Title: Less-polar metabolites in surface-seawater particulate matter near Palmer Station, western Antarctic Peninsula

Surface seawater (<1 m) was collected repeatedly over mid-November 2018 off Palmer Station during the early spring bloom, and particles were collected on 0.2 µm filters. A targeted panel of less polar metabolites, including aromatic amino acids, vitamins, indoles and bacterial acyl-homoserine lactones, was measured by reversed-phase LC-MS in positive ion mode; most small polar osmolytes and amino acids are measured on a separate HILIC panel.

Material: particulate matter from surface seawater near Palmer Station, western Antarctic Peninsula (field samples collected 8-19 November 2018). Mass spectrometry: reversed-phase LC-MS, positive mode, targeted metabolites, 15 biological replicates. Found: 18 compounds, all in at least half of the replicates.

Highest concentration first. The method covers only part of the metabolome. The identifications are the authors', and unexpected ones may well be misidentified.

Phenylalanine; Tryptophan; S-Adenosylmethionine; Xanthine; CAR 4:0; Glutathione; Agmatine; Indoleacetic acid; Vitamin B6; Methylthioadenosine; Kynurenine; C14-HSL; Pantothenic acid; Pyridoxal; 3-Hydroxy-C12-HSL; 3-Oxo-C12-HSL; 3-Oxo-C8-HSL; Desthiobiotin.

Phenylalanine makes up the largest share of the panel, followed by tryptophan and S-adenosylmethionine. Several acyl-homoserine lactones, quorum-sensing signals of Gram-negative bacteria, are detected at trace levels, as is the auxin indoleacetic acid.